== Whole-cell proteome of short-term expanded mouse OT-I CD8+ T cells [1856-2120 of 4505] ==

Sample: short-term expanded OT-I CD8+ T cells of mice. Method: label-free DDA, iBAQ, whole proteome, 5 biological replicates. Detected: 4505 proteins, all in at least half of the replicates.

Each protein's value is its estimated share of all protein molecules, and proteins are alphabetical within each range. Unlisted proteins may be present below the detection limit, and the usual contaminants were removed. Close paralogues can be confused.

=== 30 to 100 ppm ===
AP2-associated protein kinase 1 (Aak1) [Q3UHJ0]; ADP-ribosylhydrolase ARH3 (Adprs) [Q8CG72]; Putative adenosylhomocysteinase 3 (Ahcyl2) [Q68FL4]; AP-1 complex subunit gamma-like 2 (Ap1g2) [O88512]; Beta-arrestin-2 (Arrb2) [Q91YI4]; Histone chaperone ASF1A (Asf1a) [Q9CQE6]; Bcl-2 homologous antagonist/killer (Bak1) [O08734]; B-cell lymphoma/leukemia 10 (Bcl10) [Q9Z0H7]; Bystin (Bysl) [O54825].
Calcium-regulated heat stable protein 1 (Carhsp1) [Q9CR86]; Histone H3-like centromeric protein A (Cenpa) [O35216]; Centrosomal protein of 55 kDa (Cep55) [Q8BT07]; Charged multivesicular body protein 3 (Chmp3) [Q9CQ10]; Cytoskeleton-associated protein 5 (Ckap5) [A2AGT5]; C-type lectin domain family 2 member D (Clec2d) [Q91V08]; Lysosomal protective protein (Ctsa) [P16675]; Small ribosomal subunit protein mS29 (Dap3) [Q9ER88]; Death-associated protein-like 1 (Dapl1) [Q9D757].
2,4-dienoyl-CoA reductase [(3E)-enoyl-CoA-producing], mitochondrial (Decr1) [Q9CQ62]; Protein diaphanous homolog 1 (Diaph1) [O08808]; DnaJ homolog subfamily C member 5 (Dnajc5) [P60904]; Deoxynucleotidyltransferase terminal-interacting protein 2 (Dnttip2) [Q8R2M2]; Dipeptidyl peptidase 4 (Dpp4) [P28843]; Dynein light chain 2, cytoplasmic (Dynll2) [Q9D0M5]; Proteasome adapter and scaffold protein ECM29 (Ecpas) [Q6PDI5]; Enhancer of mRNA-decapping protein 4 (Edc4) [Q3UJB9]; Elongator complex protein 1 (Elp1) [Q7TT37].
ER membrane protein complex subunit 2 (Emc2) [Q9CRD2]; Beta-enolase (Eno3) [P21550]; Electron transfer flavoprotein-ubiquinone oxidoreductase, mitochondrial (Etfdh) [Q921G7]; Exosome complex component CSL4 (Exosc1) [Q9DAA6]; Exosome complex component 10 (Exosc10) [P56960]; Exosome complex component RRP40 (Exosc3) [Q7TQK4]; Exosome complex exonuclease RRP42 (Exosc7) [Q9D0M0]; Protein FAM136A (Fam136a) [Q9CR98]; Fanconi anemia group D2 protein homolog (Fancd2) [Q80V62].
NADPH:adrenodoxin oxidoreductase, mitochondrial (Fdxr) [Q61578]; Filamin-B (Flnb) [Q80X90]; Far upstream element (FUSE) binding protein 3 (Fubp3) [A2AJ72]; FUN14 domain-containing protein 2 (Fundc2) [Q9D6K8]; Gamma-aminobutyric acid receptor-associated protein-like 2 (Gabarapl2) [P60521]; Beta-glucuronidase (Gusb) [P12265]; Glycogenin-1 (Gyg1) [Q9R062]; Protein HEXIM1 (Hexim1) [Q8R409]; Interferon activated gene 203 (Ifi203) [E9QAN9].
Ragulator complex protein LAMTOR3 (Lamtor3) [O88653]; Dual specificity mitogen-activated protein kinase kinase 4 (Map2k4) [P47809]; Myc-associated zinc finger protein (Maz) [P56671]; Large ribosomal subunit protein uL1m (Mrpl1) [Q99N96]; Large ribosomal subunit protein mL49 (Mrpl49) [Q9CQ40]; BOS complex subunit NCLN (Ncln) [Q8VCM8]; NADH dehydrogenase [ubiquinone] 1 beta subcomplex subunit 8, mitochondrial (Ndufb8) [Q9D6J5]; Adaptin ear-binding coat-associated protein 2 (Necap2) [Q9D1J1]; Negative elongation factor E (Nelfe) [P19426].
Nuclear factor of activated T-cells, cytoplasmic 2 (Nfatc2) [Q60591]; Nuclear factor NF-kappa-B p100 subunit (Nfkb2) [Q9WTK5]; Nucleolar protein 6 (Nol6) [Q8R5K4]; Nucleolar protein 14 (Nop14) [Q8R3N1]; Nuclear pore complex protein Nup107 (Nup107) [Q8BH74]; Nucleoporin p58/p45 (Nup58) [Q8R332]; Prolyl 4-hydroxylase subunit alpha-1 (P4ha1) [Q60715]; Gamma-parvin (Parvg) [Q9ERD8]; 14 kDa phosphohistidine phosphatase (Phpt1) [Q9DAK9].
Phosphomannomutase 2 (Pmm2) [Q9Z2M7]; Phosphomevalonate kinase (Pmvk) [Q9D1G2]; DNA polymerase alpha subunit B (Pola2) [P33611]; Suppressor of SWI4 1 homolog (Ppan) [Q91YU8]; Peptidyl-prolyl cis-trans isomerase E (Ppie) [Q9QZH3]; Serine/threonine-protein phosphatase 2A 65 kDa regulatory subunit A beta isoform (Ppp2r1b) [Q7TNP2]; cAMP-dependent protein kinase catalytic subunit alpha (Prkaca) [P05132]; cAMP-dependent protein kinase type II-alpha regulatory subunit (Prkar2a) [P12367]; Phosphoribosyl pyrophosphate synthase-associated protein 1 (Prpsap1) [Q9D0M1].
Protein PRRC2C (Prrc2c) [Q3TLH4]; PSME3-interacting protein (Psme3ip1) [Q91WE2]; Proline-serine-threonine phosphatase-interacting protein 1 (Pstpip1) [P97814]; Tyrosine-protein phosphatase non-receptor type 2 (Ptpn2) [Q06180]; Pumilio homolog 3 (Pum3) [Q8BKS9]; KH domain-containing RNA-binding protein QKI (Qki) [Q9QYS9]; Ras-related protein Rab-18 (Rab18) [P35293]; RNA 3'-terminal phosphate cyclase-like protein (Rcl1) [Q9JJT0]; Proto-oncogene c-Rel (Rel) [P15307].
RecQ-mediated genome instability protein 2 (Rmi2) [Q3UPE3]; Ribose-5-phosphate isomerase (Rpia) [P47968]; Ribonuclease P protein subunit p30 (Rpp30) [O88796]; U3 small nucleolar RNA-interacting protein 2 (Rrp9) [Q91WM3]; RNA 3'-terminal phosphate cyclase (RtcA) [Q9D7H3]; RNA polymerase-associated protein RTF1 homolog (Rtf1) [A2AQ19]; Succinate dehydrogenase cytochrome b560 subunit, mitochondrial (Sdhc) [Q9CZB0]; SEC24 homolog C, COPII coat complex component (Sec24c) [G3X972]; Leukocyte elastase inhibitor (Serpinb9) [O08797].
Protein SHQ1 homolog (Shq1/Suclg2) [Q7TMX5]; Monocarboxylate transporter 4 (Slc16a3) [P57787]; Synaptosomal-associated protein 23 (Snap23) [O09044]; Sperm-associated antigen 7 (Spag7) [Q7TNE3]; Kinetochore protein Spc25 (Spc25) [Q3UA16]; Signal recognition particle receptor subunit alpha (Srpra) [Q9DBG7]; Phosphatidate cytidylyltransferase, mitochondrial (Tamm41) [Q3TUH1]; Thymocyte nuclear protein 1 (Thyn1) [Q91YJ3]; Transmembrane 9 superfamily member 2 (Tm9sf2) [P58021].
Transmembrane emp24 domain-containing protein 5 (Tmed5) [Q9CXE7]; Transmembrane protein 263 (Tmem263) [Q9DAM7]; Pachytene checkpoint protein 2 homolog (Trip13) [Q3UA06]; Ubiquilin-1 (Ubqln1) [Q8R317]; Vacuolar ATPase assembly protein VMA22 (Vma22) [Q8VE99]; Vacuolar protein sorting-associated protein 26B (Vps26b) [Q8C0E2]; Vacuolar protein sorting-associated protein 37B (Vps37b) [Q8R0J7]; WD repeat domain 36 (Wdr36) [Q3TA68]; WD repeat-containing protein 82 (Wdr82) [Q8BFQ4].
X-ray repair cross-complementing protein 5 (Xrcc5) [P27641]; Protein archease (Zbtb8os) [Q505B7]; Zinc finger protein ZPR1 (Zpr1) [Q62384].

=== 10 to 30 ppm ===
Alanyl-tRNA editing protein Aarsd1 (Aarsd1) [Q3THG9]; Arf-GAP with coiled-coil, ANK repeat and PH domain-containing protein 1 (Acap1) [Q8K2H4]; Fructose-bisphosphate aldolase C (Aldoc) [P05063]; AP-1 complex subunit sigma-1A (Ap1s1) [P61967]; AP-3 complex subunit mu-1 (Ap3m1) [Q9JKC8]; Adipocyte plasma membrane-associated protein (Apmap) [Q9D7N9]; ADP-ribosylation factor-like protein 2 (Arl2) [Q9D0J4]; Outer mitochondrial transmembrane helix translocase (Atad1) [Q9D5T0]; Ataxin-10 (Atxn10) [P28658]; Lipid droplet-regulating VLDL assembly factor AUP1 (Aup1) [P70295]; B-cell lymphoma/leukemia 11B (Bcl11b) [Q99PV8]; B-cell CLL/lymphoma 7 protein family member C (Bcl7c) [O08664]; BH3-interacting domain death agonist (Bid) [P70444]; BMS1 homolog, ribosome assembly protein (Yeast) (Bms1) [Q6PGF5]; E3 ubiquitin-protein ligase CBL (Cbl) [P22682]; Coiled-coil and C2 domain-containing protein 1B (Cc2d1b) [Q8BRN9]; Copper chaperone for superoxide dismutase (Ccs) [Q9WU84]; Ubiquitin-conjugating enzyme E2 R1 (Cdc34) [Q8CFI2]; Cyclin-dependent kinase 11B (Cdk11b) [P24788]; Cyclin-dependent kinase inhibitor 1B (Cdkn1b) [P46414]; Ceramide synthase 2 (Cers2) [Q924Z4]; Cilia- and flagella-associated protein 20 (Cfap20) [Q8BTU1]; Clathrin light chain B (Cltb) [Q6IRU5].
Protein CMSS1 (Cmss1) [Q9CZT6]; CCR4-NOT transcription complex subunit 1 (Cnot1) [Q6ZQ08]; COMM domain-containing protein 3 (Commd3) [Q63829]; COP9 signalosome complex subunit 3 (Cops3) [O88543]; Transcriptional repressor CTCF (Ctcf) [Q61164]; Cytohesin-1 (Cyth1) [Q9QX11]; Cytohesin-interacting protein (Cytip) [Q91VY6]; DDB1- and CUL4-associated factor 13 (Dcaf13) [Q6PAC3]; DDB1- and CUL4-associated factor 7 (Dcaf7) [P61963]; Dynactin subunit 1 (Dctn1) [O08788]; DET1- and DDB1-associated protein 1 (Dda1) [Q9D9Z5]; Dehydrogenase/reductase SDR family member 4 (Dhrs4) [Q99LB2]; DnaJ homolog subfamily C member 11 (Dnajc11) [Q5U458]; Polycomb protein EED (Eed) [Q921E6]; Elongator complex protein 3 (Elp3) [Q9CZX0]; ER membrane protein complex subunit 4 (Emc4) [Q9CZX9]; Echinoderm microtubule-associated protein-like 4 (Eml4) [Q3UMY5]; Protein 4.1 (Epb41) [P48193]; Ergosterol biosynthetic protein 28 homolog (Erg28) [Q9ERY9]; Protein C-ets-1 (Ets1) [P27577]; Fragile X messenger ribonucleoprotein 1 (Fmr1) [P35922]; GA-binding protein alpha chain (Gabpa) [Q00422]; Elongation factor G, mitochondrial (Gfm1) [Q8K0D5].
Glutamine--fructose-6-phosphate aminotransferase [isomerizing] 1 (Gfpt1) [P47856]; GDP-mannose 4,6 dehydratase (Gmds) [Q8K0C9]; Guanine nucleotide-binding protein subunit alpha-13 (Gna13) [P27601]; General transcription factor IIE subunit 1 (Gtf2e1) [Q9D0D5]; Very-long-chain (3R)-3-hydroxyacyl-CoA dehydratase 2 (Hacd2) [Q9D3B1]; Haloacid dehalogenase-like hydrolase domain-containing 5 (Hdhd5) [Q91WM2]; Protein Hikeshi (Hikeshi) [Q9DD02]; Huntingtin-interacting protein 1-related protein (Hip1r) [Q9JKY5]; Porphobilinogen deaminase (Hmbs) [P22907]; (3R)-3-hydroxyacyl-CoA dehydrogenase (Hsd17b8) [P50171]; Hsp70-binding protein 1 (Hspbp1) [Q99P31]; Isoamyl acetate-hydrolyzing esterase 1 homolog (Iah1) [Q9DB29]; Inhibitor of nuclear factor kappa-B kinase subunit beta (Ikbkb) [O88351]; Cytokine receptor common subunit gamma (Il2rg) [P34902]; Inner centromere protein (Incenp) [Q9WU62]; Kinesin-like protein KIF2C (Kif2c) [Q922S8]; Lck-interacting transmembrane adapter 1 (Lime1) [Q9EQR5]; Protein lin-7 homolog C (Lin7c) [O88952]; Leucine-rich repeat-containing protein 40 (Lrrc40) [Q9CRC8]; T-lymphocyte surface antigen Ly-9 (Ly9) [Q01965]; Lysosomal alpha-mannosidase (Man2b1) [O09159]; Dual specificity mitogen-activated protein kinase kinase 2 (Map2k2) [Q63932]; Mitogen-activated protein kinase kinase kinase kinase 1 (Map4k1) [P70218].
ER membrane protein complex subunit 5 (Mmgt1) [Q8K273]; U3 small nucleolar ribonucleoprotein protein MPP10 (Mphosph10) [Q810V0]; M-phase phosphoprotein 6 (Mphosph6) [Q9D1Q1]; Large ribosomal subunit protein mL45 (Mrpl45) [Q9D0Q7]; Large ribosomal subunit protein uL29m (Mrpl47) [Q8K2Y7]; Small ribosomal subunit protein uS2m (Mrps2) [Q924T2]; Small ribosomal subunit protein mS27 (Mrps27) [Q8BK72]; Small ribosomal subunit protein uS7m (Mrps7) [Q80X85]; Myelin expression factor 2 (Myef2) [Q8C854]; Nuclear cap-binding protein subunit 1 (Ncbp1) [Q3UYV9]; Neutrophil cytosol factor 1 (Ncf1) [Q09014]; Nuclear receptor coactivator 5 (Ncoa5) [Q91W39]; Nucleoporin NDC1 (Ndc1) [Q8VCB1]; Protein NDRG1 (Ndrg1) [Q62433]; NADH dehydrogenase [ubiquinone] iron-sulfur protein 8, mitochondrial (Ndufs8) [Q8K3J1]; Serine/threonine-protein kinase Nek7 (Nek7) [Q9ES74]; RNA-binding protein NOB1 (Nob1) [Q8BW10]; Nucleolar protein 9 (Nop9) [Q8BMC4]; Cytosolic 5'-nucleotidase 3A (Nt5c3a) [Q9D020]; NudC domain-containing protein 3 (Nudcd3) [Q8R1N4]; U8 snoRNA-decapping enzyme (Nudt16) [Q6P3D0]; Nuclear pore complex protein Nup133 (Nup133) [Q8R0G9]; Nuclear pore complex protein Nup214 (Nup214) [Q80U93].
Nuclear valosin-containing protein-like (Nvl) [Q9DBY8]; [Pyruvate dehydrogenase (acetyl-transferring)] kinase isozyme 1, mitochondrial (Pdk1) [Q8BFP9]; Phosphatidylinositol 5-phosphate 4-kinase type-2 beta (Pip4k2b) [Q80XI4]; Serine/threonine-protein kinase N1 (Pkn1) [P70268]; DNA polymerase alpha catalytic subunit (Pola1) [P33609]; DNA-directed RNA polymerase II subunit RPB1 (Polr2a) [P08775]; Peptidyl-prolyl cis-trans isomerase-like 4 (Ppil4) [Q9CXG3]; Protein phosphatase inhibitor 2 (Ppp1r2) [Q9DCL8]; Serine/threonine-protein phosphatase 5 (Ppp5c) [Q60676]; 5'-AMP-activated protein kinase catalytic subunit alpha-1 (Prkaa1) [Q5EG47]; Protein kinase C theta type (Prkcq) [Q02111]; Proteasome assembly chaperone 2 (Psmg2) [Q9EST4]; Tyrosine-protein phosphatase non-receptor type 18 (Ptpn18) [Q61152]; Ras-related protein Rab-5A (Rab5a) [Q9CQD1]; RAD51-associated protein 1 (Rad51ap1) [Q8C551]; E3 SUMO-protein ligase RanBP2 (Ranbp2) [Q9ERU9]; Rap1 GTPase-GDP dissociation stimulator 1 (Rap1gds1) [E9Q912]; Ras GTPase-activating protein 3 (Rasa3) [Q60790]; RNA-binding protein 42 (Rbm42) [Q91V81]; RNA-binding protein 7 (Rbm7) [Q9CQT2]; Regulator of G-protein signaling 10 (Rgs10) [Q9CQE5]; GTP-binding protein Rheb (Rheb) [Q921J2]; Ribonuclease T2 (Rnaset2b) [Q5FWA0].
E3 ubiquitin-protein ligase RNF31 (Rnf31) [Q924T7]; Ribosome-binding protein 1 (Rrbp1) [Q99PL5]; Ribosomal RNA-processing protein 7 homolog A (Rrp7a) [Q9D1C9]; Probable ribosome biogenesis protein RLP24 (Rsl24d1) [Q99L28]; RWD domain-containing protein 1 (Rwdd1) [Q9CQK7]; Sorting and assembly machinery component 50 homolog (Samm50) [Q8BGH2]; SEC23-interacting protein (Sec23ip) [Q6NZC7]; Nucleoporin SEH1 (Seh1l) [Q8R2U0]; SH2 domain-containing protein 2A (Sh2d2a) [Q9QXK9]; Tricarboxylate transport protein, mitochondrial (Slc25a1) [Q8JZU2]; SAFB-like transcription modulator (Sltm) [Q8CH25]; Sorting nexin-6 (Snx6) [Q6P8X1]; Protein SON (Son) [Q9QX47]; STE20/SPS1-related proline-alanine-rich protein kinase (Stk39) [Q9Z1W9]; Polycomb protein Suz12 (Suz12) [Q80U70]; Symplekin (Sympk) [Q80X82]; Synaptojanin-2-binding protein (Synj2bp) [Q9D6K5]; F-box-like/WD repeat-containing protein TBL1X (Tbl1x) [Q9QXE7]; Transducin beta-like protein 3 (Tbl3) [Q8C4J7]; PB1 domain-containing protein (Tfg) [Q9D828]; Protein THEM6 (Them6) [Q80ZW2]; THUMP domain-containing protein 1 (Thumpd1) [Q99J36]; Mitochondrial import inner membrane translocase subunit Tim17-B (Timm17b) [Q9Z0V7].
TIP41-like protein (Tiprl) [Q8BH58]; Bax inhibitor 1 (Tmbim6) [Q9D2C7]; Transmembrane protein 11, mitochondrial (Tmem11) [Q8BK08]; Transmembrane protein 43 (Tmem43) [Q9DBS1]; Targeting protein for Xklp2 (Tpx2) [A2APB8]; Alpha-taxilin (Txlna) [Q6PAM1]; Uridine-cytidine kinase 2 (Uck2) [Q99PM9]; Ubiquitin recognition factor in ER-associated degradation protein 1 (Ufd1) [P70362]; Ubiquinol-cytochrome c reductase complex assembly factor 2 (Uqcc2) [Q9CQY6]; Upstream stimulatory factor 2 (Usf2) [Q64705]; Something about silencing protein 10 (Utp3) [Q9JI13]; von Willebrand factor A domain-containing protein 5A (Vwa5a) [Q99KC8]; WD repeat and HMG-box DNA-binding protein 1 (Wdhd1) [P59328]; WD repeat-containing protein 75 (Wdr75) [Q3U821]; Zinc finger CCCH domain-containing protein 11A (Zc3h11a) [Q6NZF1]; Zinc finger CCHC domain-containing protein 8 (Zcchc8) [Q9CYA6].